# OsJ_16441 (Uncharacterized protein), Oryza sativa

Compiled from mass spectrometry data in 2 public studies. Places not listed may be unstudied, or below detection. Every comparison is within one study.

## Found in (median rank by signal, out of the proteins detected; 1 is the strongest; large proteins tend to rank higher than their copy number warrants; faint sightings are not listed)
  seed — #2400 of 6000 (1 study)

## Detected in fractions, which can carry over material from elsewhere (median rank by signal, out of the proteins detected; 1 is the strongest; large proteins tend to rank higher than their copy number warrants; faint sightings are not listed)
  mature grain, starch granules — #250 of 1200 (1 study)

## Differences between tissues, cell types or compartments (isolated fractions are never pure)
  Oryza sativa | seed vs leaf | 5.1-fold higher (n=3)